# nsa2 Ribosome biogenesis protein nsa2 in Schizosaccharomyces pombe

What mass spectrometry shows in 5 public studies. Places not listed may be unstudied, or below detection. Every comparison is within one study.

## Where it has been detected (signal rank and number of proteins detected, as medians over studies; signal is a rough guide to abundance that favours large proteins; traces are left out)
* cultured cells  #1200 of 3000 (2 studies, 1200 to 1300)

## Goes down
* fission yeast p41-nmt1:slp1 cells grown in EMM | thiamine (3 h, slp1 repression) vs no thiamine (3 h) | 1.8× (n=4)
* fission yeast p41-nmt1:slp1 cells grown in EMM | thiamine (4 h, slp1 repression) vs 0 h | 1.7× (n=4)
* fission yeast p41-nmt1:slp1 cells grown in EMM | thiamine (5 h, slp1 repression) vs 0 h | 1.7× (n=4)
* fission yeast p41-nmt1:slp1 cells grown in EMM | thiamine (6 h, slp1 repression) vs 0 h | 1.7× (n=4)
* Schizosaccharomyces pombe whole-cell lysates | phosphate-free medium for 4 h vs before starvation | 2.2×
* Schizosaccharomyces pombe whole-cell lysates | phosphate-free medium for 8 h vs before starvation | 3.6×
* Schizosaccharomyces pombe whole-cell lysates | phosphate-free medium for 12 h vs before starvation | 3.9×
* Schizosaccharomyces pombe whole-cell lysates | phosphate-free medium for 24 h vs before starvation | 3.8×
* culture medium of Schizosaccharomyces pombe cells grown in defined synthetic medium for 12 h | phosphate starvation for 12 h vs phosphate-replete medium | 2.1× (n=3)

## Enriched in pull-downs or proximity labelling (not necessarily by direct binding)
* anti-GFP pull-downs from fission yeast cells | Hap2-GFP pull-down vs untagged control | quantified only in Hap2-GFP bait (n=3)